## rnf20 (E3 ubiquitin protein ligase) in Danio rerio [F1R926]

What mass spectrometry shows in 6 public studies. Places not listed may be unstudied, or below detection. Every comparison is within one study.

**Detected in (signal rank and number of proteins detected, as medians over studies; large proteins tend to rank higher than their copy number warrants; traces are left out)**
* embryo — #2400 of 5700 (2 studies, 2300 to 2400)
* larva — #3300 of 6000 (1 study)
* PAC2 cells — #3500 of 6400 (1 study)
* larval trunk — #3900 of 6800 (1 study)
* liver — #3600 of 5200 (1 study)